Chloroplast intermembrane-space proximity labelling in Arabidopsis rbl10 mutant leaves under high light: Tic22 transit peptide–TurboID versus no ligase

A biotin ligase, TurboID, was targeted to the chloroplast intermembrane space by fusing it to the transit peptide of the import component Tic22, and biotinylated proteins were captured with streptavidin. The plants carry a mutation in RBL10, a rhomboid-like protein of the chloroplast inner envelope implicated in lipid trafficking. Ligase-expressing rbl10 plants were compared with rbl10 plants lacking the ligase, both grown under high light.

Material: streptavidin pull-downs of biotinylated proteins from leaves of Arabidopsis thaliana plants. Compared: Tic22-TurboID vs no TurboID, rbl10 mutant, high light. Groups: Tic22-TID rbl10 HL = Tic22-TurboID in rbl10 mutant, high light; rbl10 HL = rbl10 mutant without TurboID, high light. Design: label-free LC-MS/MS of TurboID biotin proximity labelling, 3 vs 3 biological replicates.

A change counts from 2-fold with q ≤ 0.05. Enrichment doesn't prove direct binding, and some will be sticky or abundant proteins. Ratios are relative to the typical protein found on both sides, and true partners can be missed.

Of 658 proteins compared, 5 were enriched.

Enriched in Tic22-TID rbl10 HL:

| gene name | protein id | description | fold |
| --- | --- | --- | --- |
| EMB1144 | P57720 | Chorismate synthase, chloroplastic | 51-fold |
| STIC2 | O82230 | Nucleoid-associated protein At2g24020, chloroplastic | 32-fold |
| GLT1 | Q9LV03 | Glutamate synthase 1 [NADH], chloroplastic | 17-fold |
| CPN20 | O65282 | 20 kDa chaperonin, chloroplastic | 15-fold |

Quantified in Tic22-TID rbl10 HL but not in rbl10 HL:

| gene | accession | protein | replicates detected |
| --- | --- | --- | --- |
| LHCB1.3 | P04778 | Chlorophyll a-b binding protein 1, chloroplastic | 3/3 |

Only a handful of proteins pass as enriched: chorismate synthase (about 51-fold), the nucleoid-associated protein STIC2 (about 32-fold), glutamate synthase GLT1 and the co-chaperonin CPN20, with LHCB1.3 detected only with the ligase. These are plastid-imported proteins that could be labelled while in transit through the envelope. Values are enrichment in a pull-down, not leaf abundance.